Title: Putative tldD protein (PA14_58070) in Pseudomonas aeruginosa [A0A0H2ZGU5]

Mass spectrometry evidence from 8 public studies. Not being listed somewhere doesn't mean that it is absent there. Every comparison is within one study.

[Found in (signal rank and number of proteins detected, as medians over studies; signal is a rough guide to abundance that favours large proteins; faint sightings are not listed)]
pellicle biofilm: rank 360 of 1800 (1 study)
cultured cells: rank 690 of 2500 (8 studies, middle half 500 to 800)

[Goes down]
10 µM calprotectin vs untreated [Pseudomonas aeruginosa PA14 cells grown in metal-replete chemically defined medium]: 2.2× (n=5)
nutrient-replete growth vs 48 h nitrogen starvation [Pseudomonas aeruginosa UCBPP-PA14 cells in MOPS minimal medium]: 1.8× (n=4)